Title: SLC4A1 (Anion exchange protein) in Bos taurus

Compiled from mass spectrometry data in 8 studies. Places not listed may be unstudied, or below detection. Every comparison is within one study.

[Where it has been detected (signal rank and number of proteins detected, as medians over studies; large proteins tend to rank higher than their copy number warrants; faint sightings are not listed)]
corpus luteum; no. 720 of 1700 (1 study)
arcuate nucleus; no. 1800 of 4300 (1 study)
embryo; no. 1100 of 1700 (1 study)
kidney; no. 3200 of 5200 (1 study)

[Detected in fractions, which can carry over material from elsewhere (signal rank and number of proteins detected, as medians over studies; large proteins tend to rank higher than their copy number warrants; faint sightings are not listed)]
blood serum, filter-retained particles; no. 59 of 1100 (1 study)
BL20 cells, extracellular vesicles (Bos taurus with Theileria annulata); no. 79 of 810 (1 study)
liver, membranes; no. 210 of 1000 (1 study)
heart, mitochondria; no. 470 of 3500 (1 study)